**I79_016450 Valine--tRNA ligase in Cricetulus griseus**

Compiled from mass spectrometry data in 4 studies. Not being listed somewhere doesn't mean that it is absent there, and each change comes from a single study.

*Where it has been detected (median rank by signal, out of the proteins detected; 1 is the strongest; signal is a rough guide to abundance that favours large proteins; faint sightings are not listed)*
• CHO-K1 cells: #390 of 4400 (3 studies, 280 to 880)
• CHO-K1GS cells: #920 of 4700 (1 study)

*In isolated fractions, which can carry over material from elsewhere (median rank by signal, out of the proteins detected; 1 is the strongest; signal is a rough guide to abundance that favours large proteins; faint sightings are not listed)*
• CHO cells, subcellular fractions pooled: #860 of 4600 (1 study)